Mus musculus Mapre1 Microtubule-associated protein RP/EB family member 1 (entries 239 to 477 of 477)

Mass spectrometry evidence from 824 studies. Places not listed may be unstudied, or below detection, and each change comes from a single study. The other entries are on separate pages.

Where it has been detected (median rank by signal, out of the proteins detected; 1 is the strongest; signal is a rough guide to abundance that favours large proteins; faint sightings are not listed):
- primary hepatocytes — no. 1100 of 4900 (2 studies, 820 to 1300)
- hippocampal slice culture — no. 640 of 1800 (1 study)
- podocytes — no. 1100 of 5500 (2 studies, 1100 to 1200)
- pancreas — no. 1300 of 7000 (3 studies, 860 to 1300)
- pancreatic beta cells — no. 810 of 2700 (2 studies, 530 to 1100)
- left ventricle — no. 1100 of 4800 (5 studies, 1000 to 1200)
- LSK hematopoietic stem and progenitor cells — no. 610 of 1500 (1 study)
- brain — no. 1000 of 4400 (46 studies, middle half 610 to 1300)
- ventral tegmental area — no. 890 of 3200 (1 study)
- cochlea — no. 570 of 1300 (1 study)
- corpus callosum — no. 1100 of 5100 (2 studies, 480 to 1800)
- mammary tumor cells — no. 840 of 2800 (2 studies, 340 to 1300)
- lung neutrophils — no. 1000 of 4000 (2 studies, 930 to 1100)
- sublingual gland — no. 1000 of 3900 (1 study)
- forebrain excitatory neurons — no. 1100 of 4700 (1 study)
- metaphase II oocytes — no. 670 of 1600 (1 study)
- aortic root — no. 820 of 2400 (1 study)
- Th2 cells — no. 1400 of 7200 (2 studies, 460 to 2300)
- right ventricle — no. 1100 of 4800 (4 studies, 1100 to 1200)
- hippocampus — no. 1100 of 4200 (45 studies, middle half 750 to 1200)
- gastric epithelial cells — no. 1100 of 4400 (1 study)
- diaphragm — no. 1300 of 6100 (1 study)
- MH22a cells — no. 1300 of 6300 (1 study)
- adipose tissue — no. 1400 of 6500 (1 study)
- kidney cortex — no. 710 of 1800 (1 study)
- cerebral cortex — no. 1200 of 4800 (14 studies, middle half 790 to 1700)
- cornea (Mus musculus with Homo sapiens) — no. 490 of 830 (1 study)
- full-grown oocytes — no. 970 of 3200 (2 studies, 910 to 1000)
- kidney tubules — no. 1300 of 6100 (2 studies, 1300 to 1400)
- prostate — no. 960 of 3100 (2 studies, 950 to 960)
- lymph node fibroblastic reticular cells — no. 900 of 2800 (1 study)
- renal proximal tubule cells — no. 800 of 2000 (1 study)
- skeletal muscle — no. 1000 of 3500 (12 studies, middle half 910 to 1200)
- hepatocellular carcinoma tumor — no. 590 of 1100 (1 study)
- submandibular gland — no. 1100 of 3900 (1 study)
- cerebellum — no. 1200 of 4500 (10 studies, middle half 970 to 1300)
- colon tuft cells — no. 520 of 830 (1 study)
- cortical thymic epithelial cells — no. 980 of 2900 (1 study)
- lung tumor-derived cells — no. 760 of 1800 (1 study)
- thalamus — no. 1300 of 5200 (2 studies, 920 to 1700)
- germinal vesicle oocytes — no. 1100 of 3800 (2 studies, 720 to 1500)
- cornea — no. 540 of 880 (1 study)
- colon secretory progenitor cells — no. 610 of 1100 (1 study)
- bone marrow-derived dendritic cells (Mus musculus with Murine coronavirus) — no. 920 of 2600 (1 study)
- TtT/GF cells — no. 810 of 2000 (1 study)
- lung endothelial cells — no. 550 of 900 (1 study)
- dorsal root ganglion macrophages — no. 790 of 1900 (1 study)
- cardiomyocytes — no. 1200 of 3900 (2 studies, 1100 to 1300)
- nucleus accumbens — no. 800 of 1900 (3 studies, 710 to 940)
- ear dermis — no. 830 of 2000 (1 study)
- colonic mucus — no. 730 of 1500 (1 study)
- mesangial cells — no. 1100 of 3500 (1 study)
- cortex — no. 1200 of 4200 (3 studies, 640 to 1300)
- retina — no. 1300 of 4500 (12 studies, middle half 1100 to 1600)
- hematopoietic stem cells — no. 740 of 1500 (3 studies, 690 to 800)
- hypothalamus — no. 1100 of 3600 (8 studies, middle half 1000 to 1800)
- thoracic aorta — no. 1700 of 7900 (1 study)
- prefrontal cortex — no. 1400 of 5600 (4 studies, 500 to 1900)
- oocytes — no. 1000 of 2800 (6 studies, 380 to 1600)
- back skin dermis — no. 840 of 1900 (1 study)
- heart — no. 1200 of 3600 (33 studies, middle half 930 to 1400)
- blood myeloid cells — no. 1600 of 6000 (1 study)
- gastrocnemius muscle — no. 1200 of 3400 (5 studies, 280 to 1600)
- pulmonary artery smooth muscle cells — no. 950 of 2200 (1 study)
- synovial fluid — no. 890 of 2000 (1 study)
- blood plasma — no. 1000 of 2400 (1 study)
- kidney — no. 1500 of 5200 (23 studies, middle half 1200 to 1700)
- caudate putamen — no. 820 of 1500 (1 study)
- saliva — no. 1100 of 2700 (1 study)
- quadriceps muscle — no. 1300 of 3700 (2 studies, 780 to 1900)
- soleus muscle — no. 1500 of 4500 (6 studies, 1200 to 1900)
- medial forebrain bundle — no. 840 of 1500 (1 study)
- superior mesenteric artery — no. 1100 of 2400 (1 study)
- medial prefrontal cortex — no. 1100 of 2400 (1 study)
- ventral mesencephalon — no. 870 of 1500 (1 study)
- brown adipose tissue — no. 1500 of 4500 (8 studies, middle half 1400 to 1800)
- motor cortex — no. 1100 of 2100 (1 study)
- lineage-negative bone marrow cells — no. 1500 of 4000 (1 study)
- cerebrospinal fluid — no. 1200 of 2800 (1 study)
- intestinal epithelial cells — no. 2100 of 7300 (1 study)
- cortical astrocytes — no. 2000 of 6500 (1 study)
- suprachiasmatic nucleus — no. 960 of 1500 (1 study)
- muscle — no. 1500 of 3500 (2 studies, 1300 to 1700)
- colon epithelial cells — no. 1800 of 4700 (5 studies, 400 to 2100)
- small intestine epithelium — no. 1700 of 4200 (2 studies)
- tibialis anterior muscle — no. 1400 of 3000 (1 study)
- liver — no. 1900 of 5100 (73 studies, middle half 1600 to 2100)
- Y1 cells — no. 1600 of 3400 (1 study)
- heart infarct border zone — no. 1500 of 2900 (1 study)
- midbrain — no. 2000 of 5100 (1 study)
- dentate gyrus granule cell layer — no. 1700 of 3700 (1 study)
- MIN6 cells — no. 2100 of 5600 (2 studies, 840 to 3300)
- rectus femoris muscle — no. 1500 of 2700 (1 study)
- Purkinje cells — no. 1500 of 2600 (1 study)
- hippocampal CA pyramidal cell layer — no. 1800 of 3800 (1 study)
- N9 microglia — no. 2400 of 6300 (1 study)
- sperm — no. 2100 of 4600 (2 studies, 1200 to 2900)
- cerebral microvessels — no. 1500 of 2300 (1 study)
- hepatocytes — no. 2600 of 6600 (3 studies, 2300 to 2700)
- intestinal crypts — no. 2200 of 4100 (1 study)
- colon epithelium (Mus musculus with Citrobacter rodentium) — no. 2800 of 6300 (1 study)
- dentate gyrus — no. 2300 of 3800 (2 studies, 1500 to 3200)
- NSC-34 cells — no. 3000 of 6300 (1 study)
- activated CD4+ T cells — no. 3000 of 4600 (2 studies, 2900 to 3000)
- mammary xenograft tumor (Homo sapiens with Mus musculus) — no. 4400 of 8100 (1 study)

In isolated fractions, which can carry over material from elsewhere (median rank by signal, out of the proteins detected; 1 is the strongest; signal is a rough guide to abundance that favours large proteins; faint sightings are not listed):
- cortical neuron neurites, neurites — no. 95 of 4500 (1 study)
- cortical cultures, culture medium (Mus musculus with Human alphaherpesvirus 1) — no. 140 of 2600 (1 study)
- MIN6 cells, culture medium — no. 110 of 1100 (1 study)
- cortical cultures, culture medium — no. 180 of 2500 (1 study)
- MH-S cells, extracellular vesicles — no. 260 of 4300 (1 study)
- frontal cortex, synaptosomes — no. 240 of 3000 (1 study)
- blood plasma, extracellular vesicles — no. 180 of 1700 (2 studies, 58 to 300)
- astrocytes, culture medium — no. 260 of 3400 (1 study)
- cortical neuron soma, soma — no. 360 of 5800 (1 study)
- primary neurons, culture medium — no. 120 of 470 (1 study)
- embryonic fibroblasts, membranes — no. 350 of 3700 (1 study)
- mesothelial cells, cytosol — no. 400 of 4200 (1 study)
- bone marrow, cytoplasm — no. 540 of 7300 (1 study)
- hippocampus, cytosol — no. 590 of 7800 (1 study)
- liver, extracellular matrix — no. 380 of 2800 (1 study)
- embryonic fibroblasts, cytoplasm — no. 330 of 2000 (1 study)
- cortical neurons, axons — no. 250 of 1100 (1 study)
- brain microvessels, microvascular fragments — no. 720 of 9100 (1 study)
- brain, synaptic vesicles — no. 420 of 3100 (1 study)
- MC38 cells, culture medium — no. 330 of 1800 (1 study)
- iKras PDAC cells, OOPS organic phase — no. 420 of 2600 (1 study)
- embryonic stem cells, nuclear extract — no. 470 of 3200 (2 studies, 380 to 560)
- lung, nuclear extract — no. 710 of 7400 (1 study)
- stem cells, chromatin — no. 540 of 4300 (1 study)
- small intestinal epithelial cells, cytosol — no. 600 of 4900 (1 study)
- cerebral cortex, cytosol — no. 780 of 8200 (1 study)
- T-cell blasts, T-cell immunological synaptosomes — no. 500 of 3300 (1 study)
- pancreatic cancer cells, culture medium — no. 480 of 2800 (1 study)
- fibroblasts, culture medium — no. 400 of 1900 (2 studies, 400 to 410)
- embryonic stem cells, cytosol — no. 540 of 3300 (1 study)
- lung, soluble fraction — no. 410 of 1900 (1 study)
- iKras PDAC cells, RNA-bound proteins (OOPS interface) — no. 480 of 2600 (1 study)
- gonadal white adipocytes, culture medium — no. 780 of 6900 (1 study)
- inferior colliculus, synaptosome-enriched P2 fraction — no. 670 of 4700 (1 study)
- hepatic stellate cells, cytosol — no. 560 of 3100 (1 study)
- C2C12 cells, cytoplasm — no. 840 of 6900 (1 study)
- T-cell blasts, exosomes — no. 560 of 3100 (1 study)
- brain endothelial cells, culture medium — no. 460 of 2000 (1 study)
- cerebral cortex, synaptosomes — no. 840 of 6400 (2 studies, 800 to 890)
- E0771 LM2 cells, plasma membrane — no. 620 of 3300 (1 study)
- brain and spinal cord, myelin — no. 720 of 4400 (1 study)
- mesothelial cells, membranes — no. 860 of 6000 (1 study)
- cancer-associated fibroblasts, culture medium — no. 660 of 3400 (1 study)
- striatum, synaptosomes — no. 1000 of 7800 (1 study)
- embryonic stem cells, nucleus — no. 750 of 4200 (3 studies, 720 to 800)
- GT1-7 cells, light organelle pellet — no. 690 of 3500 (1 study)
- cytotoxic T cells, extracellular vesicles — no. 460 of 1500 (1 study)
- GT1-7 cells, mitochondria — no. 690 of 3400 (1 study)
- lung, insoluble fraction — no. 520 of 2000 (1 study)
- hippocampus, FACS-sorted mossy fiber synaptosomes — no. 620 of 2400 (1 study)
- cerebral cortex, synaptoneurosomes — no. 1200 of 8600 (1 study)
- kidney, nuclear extract — no. 1100 of 7200 (1 study)
- hippocampus, synaptosomes — no. 920 of 4900 (4 studies, 520 to 950)
- bone marrow neutrophils, neutrophil extracellular traps — no. 920 of 4600 (1 study)
- pancreas, soluble fraction — no. 890 of 4000 (1 study)
- bone marrow, membranes — no. 1300 of 8500 (1 study)
- 9091 pancreatic cancer cells, culture medium — no. 760 of 2700 (1 study)
- primary myoblasts, cytoplasm — no. 930 of 3800 (1 study)
- synaptosomes — no. 880 of 3000 (1 study)
- embryonic stem cells, chromatin — no. 1500 of 7900 (1 study)
- bone marrow neutrophils, neutrophil extracellular traps (Mus musculus with SFTS virus) — no. 1100 of 4200 (1 study)
- small intestinal epithelial cells, membranes — no. 1500 of 6400 (1 study)
- liver, cytoplasm — no. 2000 of 6600 (1 study)

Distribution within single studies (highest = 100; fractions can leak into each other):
- blastocyst 100, 4-cell embryo 58, morula 54, 2-cell embryo 51, down to germinal vesicle oocytes 32
- glomerular endothelial cells 100, mesangial cells 45, podocytes 39
- thymus 100, spleen 86, lung 70
- microglia 100, cultured microglia 74, BV-2 cells 47
- brain 100, kidney 70, liver 49
- lung 100, spleen 94, brain 93, stomach 88, down to liver 38
- paw skin 100, dorsal spinal cord 83, dorsal root ganglion 55, sciatic nerve 40
- fractions of neural stem cells: cytosol 100, whole 67, nucleus 31
- fractions of 4T1 cells: blebbisomes 100, large extracellular vesicles 71, 2800 g pellet 50, motile vesicles 45, down to small extracellular vesicles 33

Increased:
- blastocysts from C57BL/6J female x PWK/PhJ male mice, cultured in vitro from 8-cell embryos vs full-grown oocytes of C57BL/6J female mice | blastocyst vs full-grown oocyte | 2.7-fold (n=2)
- cochleae of male BALB/c mice vs cochleae of adult male BALB/c mice | neonatal vs normal-hearing adult | 2.1-fold (n=3)
- decellularized extracellular matrix of colon from mice | DSS colitis day 80 vs healthy | 2-fold (n=5)
- heart tissue of mice | heterozygous Chchd10 mutant knock-in vs wild type | 1.5-fold (n=4)
- heart tissue of mice | Barth syndrome model vs wild type, both given solvent | 2.2-fold (n=3)
- kidney of adult mice | unilateral ureteral obstruction vs sham operation | 3.7-fold (n=5)
- livers of adult female mice after 24 h fasting | hepatocyte Tsc1 knockout with RagA GTP vs wild type | 1.3-fold (n=4)
- liver of mice | Suox knockout vs wild type | 1.9-fold (n=5)
- SILAC heavy-labelled mouse MIN6 insulinoma cells | obese-mouse adipocyte EVs (ultracentrifugation) vs vehicle | 1.6-fold (n=4)
- oocyte-like cells (mini-oocytes) induced in culture from mouse embryonic stem cells vs fully grown oocytes collected from ovaries of mice | 4F mini-oocytes (day 21) vs in vivo fully grown oocytes | 2.1-fold (n=3)
- oocyte-like cells (mini-oocytes) induced in culture from mouse embryonic stem cells vs fully grown oocytes collected from ovaries of mice | 8F mini-oocytes (day 21) vs in vivo fully grown oocytes | 2-fold (n=3)
- primary hepatocytes isolated from liver of adult male C57BL/6NTac mice and 2D-cultured vs liver of adult male C57BL/6NTac mice | 24 h 2D culture of primary hepatocytes vs whole liver | 4-fold (n=8)
- right ventricle of mice | Pkp2 conditional knockout vs control | 1.4-fold (n=5)
- superior mesenteric artery of 14-week-old mice | smooth muscle-specific LRP1 knockout vs wild type | 1.6-fold (n=4)

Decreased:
- serum of mice | H. pylori gavage (4 weeks) vs water gavage | 1.7-fold (n=6)
- brain of C57BL/6J mice | 4 weeks vs 1 week of age | 1.9-fold (n=9)
- crude synaptic vesicle fraction from brains of mice | 3 months vs 1 month old, wild type | 1.9-fold (n=3)
- bronchoalveolar lavage fluid of mice | LPS (48 h) vs unchallenged, wild type mice | 5.6-fold
- bronchoalveolar lavage fluid of mice | LPS (48 h) vs unchallenged, mannose receptor knockout mice | 5.3-fold
- EpCAM+ colonic epithelial cells sorted from distal colon of C57BL/6 mice | wild-type C. rodentium-attached cells (6 dpi) vs uninfected | 1.6-fold (n=3)
- EpCAM+ colonic epithelial cells sorted from distal colon of C57BL/6 mice | CRM12 C. rodentium-attached cells (6 dpi) vs uninfected | 2-fold (n=3)
- mouse embryonic fibroblasts and early iPSC colonies during reprogramming with Yamanaka factors | CYLD-deficient vs wild-type, day 3 of reprogramming | 1.9-fold (n=3)
- mouse embryonic fibroblasts and early iPSC colonies during reprogramming with Yamanaka factors | CYLD-deficient vs wild-type, day 4 of reprogramming | 1.8-fold (n=3)
- conditioned Opti-MEM medium (secretome) of doxycycline-induced Cas9 mouse embryonic fibroblasts | Dmxl1 and Dmxl2 double knockout vs control sgRNA | 2.3-fold (n=5)
- intestinal epithelial cells isolated from the colon of mice | wild-type Citrobacter rodentium infection vs uninfected | 1.4-fold (n=2)
- liver of C57BL/6J mice | 4 weeks vs 1 week of age | 1.5-fold (n=10)
- matrix vesicles isolated from extracellular matrix of MC3T3-E1 mouse osteoblast cultures | day 21 vs day 7 of osteogenic differentiation | 1.9-fold (n=3)
- mouse MH22a hepatoma cells | tirapazamine-resistant subline (kept in 5 µM tirapazamine) vs parental line | 1.4-fold (n=3)
- CD11b-positive microglia isolated from cerebrum of mice | APP NL-G-F knock-in vs wild type, 12 months old | 1.5-fold (n=3)
- serum-free conditioned medium of mouse RAW264.7 macrophage cells | DMXAA (4 h) vs DMSO | 2.2-fold (n=3)
- back skin of mice | old vs young | 1.3-fold (n=4)
- sorted male germ cells from mouse testis | zygotene vs leptotene spermatocytes | 1.6-fold (n=3)
- 24 h urine collections from adult LRP2(fl/fl);apoE-Cre mice | proximal tubule megalin deletion vs Cre-negative control, before cardiac arrest and CPR | 5.2-fold (n=2)

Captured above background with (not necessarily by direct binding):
- cerebral cortex of E18.5 mouse embryos | anti-Menin pull-down vs control IgG pull-down | 10-fold (n=2)
- streptavidin pull-downs of biotin-tetrazine clicked proteins from mouse DC2.4 dendritic cells | 10 µM sterculic acid vs vehicle, no LPS | 2.9-fold (n=3)
- streptavidin pull-downs of biotin-tetrazine clicked proteins from mouse DC2.4 dendritic cells | 10 µM sterculic acid vs vehicle, both after 100 ng/mL LPS for 24 h | 3.9-fold (n=3)
- EU-RNA click-chemistry pull-downs from mouse embryonic stem cells | EU-labelled vs no-EU control, 6 h of NANOG degradation | quantified only in EU 6 h (n=3)
- streptavidin pull-downs from plantar paw skin of adult mice fed biotin water | Advillin-Cre TurboID vs Cre-negative control, both given biotin water | quantified only in TurboID peripheral terminals (n=9)
- Cplx4 peptide affinity purifications from detergent extracts of adult mouse retina | wild-type Cplx4 peptide pull-down vs SNARE-binding-deficient mutant Cplx4 peptide pull-down | 5.5-fold (n=6, technical repeats)
- pull-downs with biotinylated peptides from sciatic nerve axoplasm of mice | R3 peptide pull-down vs A3 control peptide pull-down | quantified only in R3 peptide (n=3)

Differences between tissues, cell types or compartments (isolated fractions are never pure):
- extracellular vesicles from mouse 4T1 breast cancer cells | MoVes vs small EVs | 1.6-fold higher (n=3)
- extracellular vesicles from mouse 4T1 breast cancer cells | MoVes vs large EVs | 1.7-fold lower (n=3)
- Mus musculus | brain capillary fraction vs whole brain lysate | 2-fold lower (n=4)
- Mus musculus synaptic membranes | cerebellum vs hippocampus, males | 2.4-fold higher (n=4)
- Mus musculus | dorsal spinal cord vs dorsal root ganglia | 1.5-fold higher (n=6)
- Mus musculus | kidney vs brain | 1.5-fold lower (n=2)
- Mus musculus nuclear extract | kidney vs liver, ZT4 | 2.9-fold higher (n=3)
- Mus musculus nuclear extract | kidney vs liver, ZT7 | 2.5-fold higher (n=3)
- Mus musculus nuclear extract | kidney vs liver, ZT10 | 2.1-fold higher (n=3)
- Mus musculus | liver vs brain | 1.8-fold lower (n=2)
- Mus musculus | liver vs brain | 2-fold lower (n=2)
- Mus musculus | lung vs kidney | quantified only in lung (n=3)
- Mus musculus nuclear extract | lung vs liver, ZT7 | 5-fold higher (n=3)
- Mus musculus nuclear extract | lung vs liver, ZT10 | 2.8-fold higher (n=3)
- Mus musculus | mesangial cells vs endothelial cells | 2.2-fold lower (n=5)
- mouse neural stem cells | nucleus vs whole cell input | 2.1-fold lower (n=4)
- mouse neural stem cells | nucleus vs cytosol | 3.2-fold lower (n=4)
- Mus musculus | podocytes vs endothelial cells | 2.4-fold lower (n=5)
- Mus musculus | outer nuclear layer vs photoreceptor segments, in control mice | 2.5-fold higher (n=6)
- Mus musculus | epithelial cell-enriched fraction vs whole jejunum tissue | 1.7-fold lower (n=9)

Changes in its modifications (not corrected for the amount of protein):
- S155 phosphorylation (Q61166): Erk1-knockout, Erk2-null mouse embryonic stem cells expressing analogue-sensitive Erk2 Q103A and inducible cRAF-ErT2 | 4OHT induction of cRAF-ErT2 (2 h) vs non-induced, both with DMSO | 3.1-fold higher (n=3)
- S155 phosphorylation (Q61166): mouse NMuMG mammary epithelial cells stably expressing the indicated construct | Fgfr2 lacking exon 18 vs full-length Fgfr2 | quantified only in Fgfr2-dE18 (n=4)